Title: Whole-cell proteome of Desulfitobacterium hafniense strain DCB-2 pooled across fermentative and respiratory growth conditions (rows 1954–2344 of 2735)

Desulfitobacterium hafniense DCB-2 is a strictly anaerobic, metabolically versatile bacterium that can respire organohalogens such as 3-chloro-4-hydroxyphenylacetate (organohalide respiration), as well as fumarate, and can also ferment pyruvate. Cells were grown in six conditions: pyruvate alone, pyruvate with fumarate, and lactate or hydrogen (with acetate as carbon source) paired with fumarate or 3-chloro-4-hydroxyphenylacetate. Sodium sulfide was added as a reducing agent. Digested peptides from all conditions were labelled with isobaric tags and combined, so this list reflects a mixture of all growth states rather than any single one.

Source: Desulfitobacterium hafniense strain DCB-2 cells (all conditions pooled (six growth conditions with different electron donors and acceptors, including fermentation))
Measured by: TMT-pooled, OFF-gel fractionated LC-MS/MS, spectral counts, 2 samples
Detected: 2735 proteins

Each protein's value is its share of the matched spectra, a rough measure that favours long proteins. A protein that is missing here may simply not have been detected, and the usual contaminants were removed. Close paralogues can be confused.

Dhaf_2230 (histidine kinase): 96 ppm; Dhaf_1914 (Methyltransferase type 11): 96 ppm; Dhaf_1738 (Uncharacterized protein): 96 ppm; Dhaf_0784 (Golgi phosphoprotein 3): 96 ppm; surE (5'-nucleotidase SurE): 96 ppm; Dhaf_3678 (YlxR domain-containing protein): 96 ppm; Dhaf_2286 (Stage 0 sporulation protein A homolog): 96 ppm; Dhaf_4627 (Amino acid permease): 95 ppm; Dhaf_0550 (Nitrate reductase): 95 ppm; Dhaf_2760 (VWA containing CoxE family protein): 95 ppm; Dhaf_0650 (Transcriptional regulator, XRE family): 95 ppm; rpmF (Large ribosomal subunit protein bL32): 95 ppm; Dhaf_1279 (Trimethylamine-N-oxide reductase (Cytochrome c)): 91 ppm; Dhaf_0733 (Cyclic nucleotide-binding protein): 91 ppm; Dhaf_4420 (Uncharacterized protein): 90 ppm; Dhaf_3543 (Phosphate butyryltransferase): 90 ppm; Dhaf_0701 (uroporphyrinogen-III C-methyltransferase): 90 ppm; Dhaf_0561 (Uncharacterized protein): 89 ppm.
Dhaf_3999 (L-gulonate 3-dehydrogenase): 89 ppm; Dhaf_1331 (RNA-binding protein): 89 ppm; Dhaf_4677 (ABC3 transporter permease protein domain-containing protein): 89 ppm; Dhaf_3123 (CDP-diacylglycerol--glycerol-3-phosphate 3-phosphatidyltransferase): 89 ppm; Dhaf_1839 (DUF2798 domain-containing protein): 89 ppm; Dhaf_0699 (Trigger factor domain protein): 89 ppm; Dhaf_4442 (Aminotransferase class IV): 89 ppm; Dhaf_0752 (Uncharacterized protein): 89 ppm; Dhaf_0121 (ABC-type phosphate transport system periplasmic component-like protein): 89 ppm; Dhaf_1450 (HicB-like antitoxin of toxin-antitoxin system domain-containing protein): 88 ppm; Dhaf_1311 (Cytochrome d ubiquinol oxidase, subunit II): 88 ppm; Dhaf_2541 (LIM zinc-binding domain-containing protein): 88 ppm; Dhaf_0310 (Acyl-CoA dehydrogenase domain protein): 88 ppm; Dhaf_2268 (ATP-dependent DNA helicase replicase): 88 ppm; Dhaf_0093 (Cd(2+)-exporting ATPase): 88 ppm; Dhaf_4679 (Uncharacterized protein): 88 ppm; Dhaf_4827 (UPF0340 protein Dhaf_4827): 88 ppm; Dhaf_1313 (ABC transporter, CydDC cysteine exporter (CydDC-E) family, permease/ATP-binding protein CydC): 88 ppm.
Dhaf_0242 (Transcriptional regulator, XRE family): 88 ppm; Dhaf_0232 (Fumarate reductase/succinate dehydrogenase flavoprotein domain protein): 88 ppm; Dhaf_0552 (Transcriptional regulator, CdaR): 88 ppm; Dhaf_1224 (Transcriptional regulator, ArsR family): 88 ppm; Dhaf_3170 (Cyclic nucleotide-binding protein): 88 ppm; Dhaf_1348 (mRNA interferase): 88 ppm; Dhaf_2299 (ABC transporter related): 88 ppm; Dhaf_4304 (Stage 0 sporulation protein A homolog): 88 ppm; Dhaf_1564 (Transcriptional regulator, GntR family): 88 ppm; Dhaf_1347 (Putative transcriptional regulator, CopG family): 88 ppm; Dhaf_4699 (Molybdopterin oxidoreductase): 88 ppm; Dhaf_2238 (TsaA-like domain-containing protein): 88 ppm; Dhaf_1130 (protein adenylyltransferase): 88 ppm; Dhaf_2606 (Addiction module antitoxin, RelB/DinJ family): 87 ppm; Dhaf_3154 (FAD-dependent pyridine nucleotide-disulphide oxidoreductase): 87 ppm; Dhaf_2944 (Ribonuclease H): 87 ppm; Dhaf_3065 (YigZ family protein): 87 ppm; Dhaf_2076 (4Fe-4S ferredoxin iron-sulfur binding domain protein): 87 ppm.
Dhaf_3375 (Transcriptional regulator, PadR-like family): 87 ppm; Dhaf_4434 (Lipopolysaccharide assembly protein A domain-containing protein): 87 ppm; Dhaf_0244 (Metal dependent phosphohydrolase): 87 ppm; Dhaf_0948 (Uncharacterized protein): 87 ppm; Dhaf_4910 (Type I phosphodiesterase/nucleotide pyrophosphatase): 87 ppm; Dhaf_0350 (Anaerobic ribonucleoside-triphosphate reductase-activating protein): 87 ppm; rsmA (Ribosomal RNA small subunit methyltransferase A): 87 ppm; Dhaf_3463 (TIGR00375 family protein): 87 ppm; Dhaf_4453 (Transcriptional regulator): 87 ppm; Dhaf_3241 (Abortive infection protein): 87 ppm; Dhaf_0761 (Formamidopyrimidine-DNA glycosylase): 87 ppm; Dhaf_1366 (histidine kinase): 87 ppm; Dhaf_4873 (Putative sigma54 specific transcriptional regulator): 87 ppm; Dhaf_2522 (Hydroxymethylpyrimidine/phosphomethylpyrimidine kinase): 87 ppm; Dhaf_2014 (ABC transporter related): 87 ppm; Dhaf_1086 (DUF2089 domain-containing protein): 87 ppm; Dhaf_4104 (Uncharacterized protein): 87 ppm; Dhaf_0574 (Urocanate reductase): 87 ppm.
Dhaf_3208 (Uncharacterized protein): 87 ppm; rnpA (Ribonuclease P protein component): 87 ppm; Dhaf_4558 (ABC transporter related): 87 ppm; Dhaf_4779 (Stage 0 sporulation protein A homolog): 87 ppm; Dhaf_0865 (Uncharacterized protein): 87 ppm; Dhaf_0035 (Extracellular solute-binding protein family 5): 86 ppm; coaE (Dephospho-CoA kinase): 86 ppm; Dhaf_2070 (Transcriptional regulator, CdaR): 86 ppm; Dhaf_1386 (Homoserine dehydrogenase): 86 ppm; Dhaf_0859 (Thioredoxin domain protein): 86 ppm; Dhaf_2349 (4Fe-4S ferredoxin iron-sulfur binding domain protein): 86 ppm; Dhaf_4097 (Molybdopterin-guanine dinucleotide biosynthesis protein B): 86 ppm; Dhaf_2644 (Rifampin ADP-ribosylating transferase): 86 ppm; Dhaf_1612 (Putative PAS/PAC sensor protein): 86 ppm; Dhaf_0902 (Malate dehydrogenase (Oxaloacetate-decarboxylating) (NADP(+))): 86 ppm; Dhaf_1666 (histidine kinase): 86 ppm; Dhaf_3244 (DNA-3-methyladenine glycosylase II): 86 ppm; Dhaf_0947 (Glutamate synthase, NADH/NADPH, small subunit): 86 ppm.
Dhaf_4428 (Adenine DNA glycosylase): 86 ppm; Dhaf_2084 (Transcriptional regulator, MarR family): 86 ppm; Dhaf_0906 (Cobalamin B12-binding domain protein): 86 ppm; Dhaf_2193 (Stage 0 sporulation protein A homolog): 86 ppm; Dhaf_1650 (Putative 3-methyladenine DNA glycosylase): 86 ppm; Dhaf_2612 (Uncharacterized protein): 86 ppm; Dhaf_0120 (Putative restriction endonuclease domain-containing protein): 86 ppm; thiC (Phosphomethylpyrimidine synthase): 86 ppm; Dhaf_0819 (Uncharacterized protein): 86 ppm; Dhaf_1567 (Stage 0 sporulation protein A homolog): 86 ppm; Dhaf_1693 (ABC transporter related): 85 ppm; Dhaf_0286 (histidine kinase): 85 ppm; Dhaf_4139 (Flagellar protein): 85 ppm; Dhaf_4675 (Transcriptional regulator, TetR family): 85 ppm; Dhaf_2939 (histidine kinase): 85 ppm; Dhaf_0279 (23S rRNA (guanine(745)-N(1))-methyltransferase N-terminal domain-containing protein): 83 ppm; Dhaf_0822 (N-acetylmuramoyl-L-alanine amidase): 80 ppm; Dhaf_2640 (Uroporphyrinogen-III decarboxylase-like protein): 80 ppm.
Dhaf_0515 (GAF modulated sigma54 specific transcriptional regulator, Fis family): 79 ppm; Dhaf_3027 (Recombinase): 79 ppm; Dhaf_0302 (Asp/Glu/hydantoin racemase): 79 ppm; Dhaf_0921 (Nitroreductase): 79 ppm; Dhaf_1325 (Amino acid permease-associated region): 79 ppm; Dhaf_0890 (Methyltransferase type 11 domain-containing protein): 79 ppm; Dhaf_1065 (Nitrogen regulatory protein P-II): 79 ppm; Dhaf_0060 (Orn/Lys/Arg decarboxylase major region): 79 ppm; Dhaf_0260 (Polysulphide reductase NrfD): 79 ppm; Dhaf_0385 (Uncharacterized protein): 79 ppm; Dhaf_4123 (Uncharacterized protein): 79 ppm; Dhaf_1502 (Cobalt transport protein): 79 ppm; Dhaf_3562 (Putative pre-16S rRNA nuclease): 79 ppm; Dhaf_0635 (EcsC family protein): 79 ppm; miaA (tRNA dimethylallyltransferase): 79 ppm; Dhaf_1748 (Beta-lactamase domain protein): 79 ppm; Dhaf_4121 (Flagellar basal body protein): 79 ppm; Dhaf_3787 (Peptidase M56 BlaR1): 79 ppm.
Dhaf_2641 (Cobalamin B12-binding domain protein): 79 ppm; Dhaf_0153 (2-amino-4-hydroxy-6-hydroxymethyldihydropteridine diphosphokinase): 79 ppm; glgC (Glucose-1-phosphate adenylyltransferase): 79 ppm; Dhaf_1215 (Uncharacterized protein): 79 ppm; sfsA (Sugar fermentation stimulation protein homolog): 79 ppm; Dhaf_4405 (Metal dependent phosphohydrolase): 79 ppm; Dhaf_2804 (Quaternary amine transport ATP-binding protein): 79 ppm; Dhaf_3442 (RNA polymerase sigma factor): 79 ppm; Dhaf_2302 (histidine kinase): 78 ppm; Dhaf_3505 (Alkaline shock response membrane anchor protein AmaP): 78 ppm; Dhaf_2166 (Methyltransferase type 11): 78 ppm; Dhaf_2904 (DUF401 family protein): 78 ppm; trmD (tRNA (guanine-N(1)-)-methyltransferase): 78 ppm; Dhaf_0598 (Transcriptional regulator, AbrB family): 78 ppm; Dhaf_2658 (Binding-protein-dependent transport systems inner membrane component): 78 ppm; Dhaf_1750 (Rubrerythrin diiron-binding domain-containing protein): 78 ppm; Dhaf_3395 (chorismate mutase): 78 ppm; Dhaf_3762 (UPF0122 protein Dhaf_3762): 78 ppm.
Dhaf_4242 (Transcriptional regulator, TetR family): 78 ppm; Dhaf_0238 (Probable membrane transporter protein): 78 ppm; Dhaf_2458 (GCN5-related N-acetyltransferase): 78 ppm; Dhaf_0392 (Transcriptional regulator, CarD family): 78 ppm; Dhaf_1307 (ATP:corrinoid adenosyltransferase BtuR/CobO/CobP): 78 ppm; Dhaf_0221 (Cell division protein ZapA): 78 ppm; Dhaf_2713 (Uncharacterized protein): 78 ppm; nth (Endonuclease III): 78 ppm; Dhaf_4236 (YibE/F family protein): 78 ppm; Dhaf_3723 (Xylose isomerase domain protein TIM barrel): 78 ppm; Dhaf_2064 (Oxidoreductase domain protein): 78 ppm; Dhaf_3362 (Sec-independent translocation protein mttA/Hcf106): 78 ppm; Dhaf_4089 (DNA-damage-inducible protein D): 78 ppm; Dhaf_4547 (Diguanylate cyclase): 78 ppm; Dhaf_4105 (Metal dependent phosphohydrolase): 78 ppm; Dhaf_1390 (tRNA threonylcarbamoyladenosine biosynthesis protein TsaE): 78 ppm; Dhaf_0373 (YgjP-like metallopeptidase domain-containing protein): 78 ppm; Dhaf_1529 (Stage 0 sporulation protein A homolog): 78 ppm.
Dhaf_1933 (DNA-3-methyladenine glycosylase I): 78 ppm; Dhaf_4197 (Negative regulator of flagellin synthesis): 78 ppm; Dhaf_1749 (Putative PAS/PAC sensor protein): 78 ppm; Dhaf_4759 (Glycosyl transferase group 1): 78 ppm; Dhaf_1797 (Peptidase M24): 78 ppm; Dhaf_4262 (Cobalamin synthesis protein P47K): 78 ppm; Dhaf_1125 (NADPH-dependent FMN reductase): 78 ppm; Dhaf_2681 (Radical SAM domain protein): 78 ppm; Dhaf_0124 (Putative GTP-binding protein): 78 ppm; Dhaf_0196 (Uroporphyrinogen decarboxylase (URO-D)): 78 ppm; Dhaf_3795 (Polar amino acid ABC transporter, inner membrane subunit): 77 ppm; Dhaf_1578 (GntR domain protein): 77 ppm; Dhaf_1349 (Peptidase C26): 77 ppm; mobA (Probable molybdenum cofactor guanylyltransferase): 77 ppm; dtd (D-aminoacyl-tRNA deacylase): 77 ppm; Dhaf_0942 (MscS Mechanosensitive ion channel): 77 ppm; Dhaf_1468 (Uncharacterized protein): 77 ppm; Dhaf_1292 (Transcriptional regulator, MarR family): 77 ppm.
Dhaf_4731 (Transcriptional regulator, GntR family): 77 ppm; Dhaf_4186 (Transposase): 77 ppm; Dhaf_0810 (Transcriptional regulator, LysR family): 77 ppm; Dhaf_1976 (4Fe-4S ferredoxin iron-sulfur binding domain protein): 77 ppm; Dhaf_1716 (Diguanylate cyclase): 77 ppm; Dhaf_4942 (TPR repeat-containing protein): 77 ppm; Dhaf_0508 (Transcriptional regulator, MarR family): 77 ppm; Dhaf_3943 (GCN5-related N-acetyltransferase): 77 ppm; atpE (ATP synthase subunit c): 77 ppm; Dhaf_0818 (Transcriptional regulator, BadM/Rrf2 family): 77 ppm; Dhaf_1291 (Cardiolipin synthase): 77 ppm; glpK (Glycerol kinase): 77 ppm; Dhaf_1525 (Na+/solute symporter): 77 ppm; Dhaf_2531 (GCN5-related N-acetyltransferase): 77 ppm; Dhaf_2581 (Binding-protein-dependent transport systems inner membrane component): 77 ppm; Dhaf_0658 (Uncharacterized protein): 77 ppm; Dhaf_0218 (tRNA/rRNA methyltransferase (SpoU)): 76 ppm; Dhaf_0656 (Transcriptional regulator, XRE family): 76 ppm.
Dhaf_4048 (RND related barrel-sandwich hybrid domain-containing protein): 76 ppm; pdxT (Pyridoxal 5'-phosphate synthase subunit PdxT): 76 ppm; Dhaf_3295 (Transcriptional regulator, TetR family): 76 ppm; Dhaf_4202 (Uncharacterized protein): 76 ppm; Dhaf_0602 (acetyl-CoA C-acetyltransferase): 76 ppm; Dhaf_2996 (Chromosomal replication initiator DnaA domain protein): 76 ppm; Dhaf_3728 (CsoR family transcriptional regulator): 76 ppm; Dhaf_3289 (Signal peptidase I): 76 ppm; Dhaf_2340 (Cytoplasmic chaperone TorD family protein): 75 ppm; Dhaf_0411 (Stage 0 sporulation protein A homolog): 75 ppm; Dhaf_1156 (Sodium/proline symporter): 75 ppm; Dhaf_3092 (GCN5-related N-acetyltransferase): 75 ppm; Dhaf_1536 (Uncharacterized protein): 70 ppm; Dhaf_1266 (Formamidopyrimidine-DNA glycosylase): 70 ppm; Dhaf_3980 (histidine kinase): 69 ppm; glk (Glucokinase): 69 ppm; Dhaf_4323 (DUF1638 domain-containing protein): 69 ppm; Dhaf_1907 (Molybdopterin oxidoreductase): 69 ppm.
Dhaf_4639 (HTH-type transcriptional regulatory protein TyrR): 69 ppm; Dhaf_3563 (Aldo/keto reductase): 69 ppm; Dhaf_1272 (Binding-protein-dependent transport systems inner membrane component): 69 ppm; Dhaf_1030 (Metal dependent phosphohydrolase): 69 ppm; Dhaf_3662 (Dipicolinic acid synthetase, A subunit): 69 ppm; Dhaf_0015 (Uncharacterized protein): 69 ppm; Dhaf_3036 (Phosphoesterase): 69 ppm; Dhaf_3195 (4-alpha-glucanotransferase): 68 ppm; Dhaf_4540 (Stage 0 sporulation protein A homolog): 68 ppm; Dhaf_3881 (Cobalamin B12-binding domain protein): 68 ppm; Dhaf_0255 (RsbT co-antagonist protein RsbRD N-terminal domain-containing protein): 68 ppm; Dhaf_2244 (Transcriptional regulator, MarR family): 68 ppm; Dhaf_4296 (Ribosomal RNA small subunit methyltransferase E): 68 ppm; Dhaf_1740 (Heme response regulator HssR): 68 ppm; Dhaf_2229 (Putative pyrophosphorylase ModD): 68 ppm; Dhaf_1800 (Nitrilase/cyanide hydratase and apolipoprotein N-acyltransferase): 68 ppm; Dhaf_1415 (XkdN-like protein): 68 ppm; Dhaf_4524 (DUF445 domain-containing protein): 68 ppm.
Dhaf_0105 (Transcriptional regulator domain protein): 68 ppm; Dhaf_2061 (Tripartite tricarboxylate transporter family receptor): 68 ppm; Dhaf_2106 (Ppx/GppA phosphatase): 68 ppm; Dhaf_2836 (DUF2179 domain-containing protein): 68 ppm; Dhaf_4260 (PF04016 domain protein): 68 ppm; Dhaf_0749 (Ectoine/hydroxyectoine ABC transporter, ATP-binding protein): 68 ppm; Dhaf_0529 (Methyl-accepting chemotaxis sensory transducer): 68 ppm; Dhaf_4593 (Prokaryotic membrane lipoprotein lipid attachment site profile): 68 ppm; Dhaf_4569 (Dimethylsulfoxide reductase, chain B): 68 ppm; xerC (Tyrosine recombinase XerC): 68 ppm; rnmV (Ribonuclease M5): 68 ppm; Dhaf_4780 (histidine kinase): 68 ppm; Dhaf_2698 (Phage protein): 68 ppm; Dhaf_2360 (Transcriptional regulator, MarR family): 68 ppm; Dhaf_0014 (Transcriptional regulator, HxlR family): 68 ppm; Dhaf_3303 (Integron cassette protein domain-containing protein): 68 ppm; Dhaf_1171 (Transposase): 68 ppm; Dhaf_2143 (DUF4309 domain-containing protein): 68 ppm.
Dhaf_1831 (Transcriptional regulator, LysR family): 68 ppm; Dhaf_3137 (Alpha-ribazole phosphatase): 68 ppm; Dhaf_1949 (Dimethylsulfoxide reductase, chain B): 68 ppm; Dhaf_1935 (Transcriptional repressor, CopY family): 67 ppm; Dhaf_2473 (Lytic transglycosylase catalytic): 67 ppm; Dhaf_2015 (ABC transporter related): 67 ppm; Dhaf_2780 (OsmC family protein): 67 ppm; Dhaf_2175 (DNA alkylation repair protein): 67 ppm; Dhaf_0779 (Fumarate reductase/succinate dehydrogenase flavoprotein domain protein): 67 ppm; Dhaf_1585 (TrkA-N domain protein): 67 ppm; Dhaf_4892 (Acetaldehyde dehydrogenase (Acetylating)): 67 ppm; Dhaf_0233 (Sigma54 specific transcriptional regulator, Fis family): 67 ppm; Dhaf_0348 (Nucleotidyltransferase substrate binding protein, HI0074 family): 67 ppm; Dhaf_0551 (4Fe-4S ferredoxin iron-sulfur binding domain protein): 67 ppm; Dhaf_0264 (Nitrilase/cyanide hydratase and apolipoprotein N-acyltransferase): 67 ppm; Dhaf_1364 (Transcription factor zinc-finger domain-containing protein): 67 ppm; Dhaf_0454 (Binding-protein-dependent transport systems inner membrane component): 67 ppm; Dhaf_1655 (Transcriptional regulator, AbrB family): 67 ppm.
Dhaf_0496 (Immunoglobulin I-set domain protein): 67 ppm; Dhaf_2628 (L-fucose isomerase_2 domain protein): 67 ppm; Dhaf_0800 (Nucleotidase): 67 ppm; Dhaf_2017 (Transcriptional regulator, MarR family): 67 ppm; Dhaf_2172 (Transcriptional regulator, PadR-like family): 67 ppm; Dhaf_2449 (Adenylyltransferase): 67 ppm; Dhaf_1552 (Macrolide export ATP-binding/permease protein MacB): 67 ppm; Dhaf_3155 (4Fe-4S ferredoxin iron-sulfur binding domain protein): 67 ppm; Dhaf_2040 (Isochorismatase hydrolase): 67 ppm; Dhaf_1108 (Dihydropteroate synthase DHPS): 67 ppm; Dhaf_1062 (Transposase IS116/IS110/IS902 family protein): 67 ppm; aroQ (3-dehydroquinate dehydratase): 67 ppm; Dhaf_3235 (Uncharacterized protein): 67 ppm; Dhaf_3333 (ABC transporter related): 67 ppm; Dhaf_0095 (DUF2178 domain-containing protein): 67 ppm; Dhaf_0021 (Radical SAM domain protein): 66 ppm; Dhaf_4666 (Diguanylate cyclase): 66 ppm; Dhaf_3782 (Urocanate reductase): 66 ppm.
Dhaf_2111 (Metal dependent phosphohydrolase): 66 ppm; Dhaf_1683 (ABC transporter related): 66 ppm; Dhaf_0122 (Antitoxin): 66 ppm; Dhaf_1644 (Cupin 2 conserved barrel domain protein): 66 ppm; Dhaf_4732 (ABC transporter related): 66 ppm; Dhaf_0380 (NUDIX hydrolase): 66 ppm; Dhaf_0322 (Transcriptional regulator, AbrB family): 66 ppm; argB (Acetylglutamate kinase): 66 ppm; Dhaf_3152 (4Fe-4S ferredoxin iron-sulfur binding domain protein): 66 ppm; Dhaf_0236 (Transposase IS4 family protein): 66 ppm; Dhaf_4494 (O-antigen ligase-related domain-containing protein): 66 ppm; Dhaf_4221 (Ferredoxin): 66 ppm; Dhaf_4727 (Polysaccharide deacetylase): 66 ppm; Dhaf_1115 (Transcriptional regulator, LysR family): 66 ppm; Dhaf_2276 (ABC transporter related): 66 ppm; Dhaf_1490 (Cell filamentation protein Fic): 66 ppm; Dhaf_2118 (Transcriptional regulator, TetR family): 66 ppm; Dhaf_2984 (Fumarate reductase/succinate dehydrogenase flavoprotein domain protein): 66 ppm.
argJ (Arginine biosynthesis bifunctional protein ArgJ): 65 ppm; Dhaf_4447 (Ig-like, group 2): 61 ppm; Dhaf_0338 (Oligopeptide/dipeptide ABC transporter, ATPase subunit): 61 ppm; allB (Allantoinase): 61 ppm; Dhaf_3455 (AMP-dependent synthetase and ligase): 61 ppm; Dhaf_3981 (Acetamidase/Formamidase): 61 ppm; folE (GTP cyclohydrolase 1): 61 ppm; Dhaf_4412 (Malate dehydrogenase): 59 ppm; Dhaf_0319 (Transcriptional regulator, CdaR): 59 ppm; Dhaf_0166 (Teichoic acid D-alanyltransferase): 59 ppm; Dhaf_3668 (serine-type D-Ala-D-Ala carboxypeptidase): 59 ppm; Dhaf_4417 (Uncharacterized protein): 59 ppm; Dhaf_0881 (4Fe-4S ferredoxin iron-sulfur binding domain protein): 59 ppm; Dhaf_1084 (Uncharacterized protein): 59 ppm; Dhaf_2643 (MgtC/SapB transporter): 59 ppm; Dhaf_3226 (Major facilitator superfamily MFS_1): 59 ppm; Dhaf_0258 (Cytochrome c family protein): 59 ppm; Dhaf_4320 (Transcriptional regulator, AraC family): 59 ppm.
Dhaf_4395 (Cytochrome b561 bacterial/Ni-hydrogenase domain-containing protein): 59 ppm; Dhaf_1679 (DUF2812 domain-containing protein): 59 ppm; Dhaf_4402 (Glutamate mutase, MutL): 59 ppm; Dhaf_2477 (Short-chain dehydrogenase/reductase SDR): 58 ppm; Dhaf_3551 (Prepilin-type N-terminal cleavage/methylation domain-containing protein): 58 ppm; Dhaf_4952 (DUF554 domain-containing protein): 58 ppm; Dhaf_2936 (Uncharacterized protein): 58 ppm; Dhaf_2749 (Methyltransferase type 11): 58 ppm; flhB (Flagellar biosynthetic protein FlhB): 58 ppm; Dhaf_3957 (Putative zinc ribbon domain-containing protein): 58 ppm; Dhaf_3923 (Transcriptional regulator, MerR family): 58 ppm; Dhaf_3857 (HEPN domain protein): 58 ppm; Dhaf_3694 (DUF4130 domain-containing protein): 58 ppm; Dhaf_2426 (Putative transcriptional regulator, XRE family): 58 ppm; Dhaf_1486 (Binding-protein-dependent transport systems inner membrane component): 58 ppm; Dhaf_0913 (Uncharacterized protein): 58 ppm; Dhaf_1392 ([Ribosomal protein bS18]-alanine N-acetyltransferase): 58 ppm; Dhaf_3205 (DUF4083 domain-containing protein): 58 ppm.
Dhaf_2892 (Activator of Hsp90 ATPase 1 family protein): 58 ppm; Dhaf_3557 (DUF4911 domain-containing protein): 58 ppm; speH (S-adenosylmethionine decarboxylase proenzyme): 58 ppm; Dhaf_3308 (Beta-lactamase domain protein): 58 ppm; Dhaf_1242 (Tripartite ATP-independent periplasmic transporter DctQ component): 58 ppm; Dhaf_1747 (Transcriptional regulator, MarR family): 58 ppm; Dhaf_4595 (AMP-dependent synthetase and ligase): 58 ppm; dinB (DNA polymerase IV): 58 ppm; Dhaf_2887 (Glyoxalase-like domain-containing protein): 58 ppm; Dhaf_1751 (Diguanylate cyclase): 58 ppm; Dhaf_1343 (Ferripyochelin binding protein (Fbp)): 58 ppm; sigI (RNA polymerase sigma factor SigI): 58 ppm; Dhaf_1753 (histidine kinase): 58 ppm; Dhaf_0573 (Transcriptional regulator, LysR family): 58 ppm; Dhaf_1434 (DUF3231 family protein): 58 ppm; Dhaf_1803 (DNA polymerase beta domain protein region): 58 ppm; Dhaf_3800 (Uncharacterized protein): 58 ppm; Dhaf_0113 (ABC transporter related): 58 ppm.
Dhaf_0668 (Uncharacterized protein): 58 ppm; Dhaf_0898 (Transcriptional regulator, LysR family): 58 ppm; Dhaf_3107 (Prokaryotic membrane lipoprotein lipid attachment site profile): 58 ppm; Dhaf_0973 (Cupin 2 conserved barrel domain protein): 58 ppm; Dhaf_2585 (Inner membrane component domain-containing protein): 58 ppm; Dhaf_2483 (Acetolactate synthase small subunit): 58 ppm; Dhaf_1217 (Thioredoxin domain protein): 58 ppm; Dhaf_0045 (Ferric uptake regulator, Fur family): 58 ppm; Dhaf_0027 (ABC transporter related): 58 ppm; Dhaf_3690 (Prokaryotic membrane lipoprotein lipid attachment site profile): 58 ppm; Dhaf_4896 (Respiratory-chain NADH dehydrogenase domain 51 kDa subunit): 58 ppm; Dhaf_1247 (Glycyl-radical enzyme activating protein family): 58 ppm; Dhaf_2630 (ABC transporter related): 58 ppm; Dhaf_1718 (AAA ATPase): 58 ppm; Dhaf_0503 (Transcriptional regulator, PadR-like family): 58 ppm; Dhaf_2314 (DegV family protein): 58 ppm; Dhaf_0513 (Transcriptional regulator, XRE family): 57 ppm; Dhaf_4665 (Uncharacterized protein): 57 ppm.
Dhaf_4011 (Uncharacterized protein): 57 ppm; Dhaf_0971 (DNA polymerase I): 57 ppm; Dhaf_4648 (MFS transporter): 57 ppm; Dhaf_1451 (YcfA family protein): 57 ppm; Dhaf_2359 (ABC transporter related): 57 ppm; Dhaf_1682 (DNA-binding ferritin-like protein (Dps family)): 57 ppm; Dhaf_3216 (HD superfamily metal-dependent phosphohydrolase): 57 ppm; Dhaf_2329 (Plasmid stabilization system): 57 ppm; Dhaf_1646 (Catalase): 57 ppm; thiM (Hydroxyethylthiazole kinase): 57 ppm; Dhaf_1275 (ABC transporter related): 57 ppm; Dhaf_0509 (Cyclase family protein): 57 ppm; Dhaf_2099 (Peptidase M56 BlaR1): 57 ppm.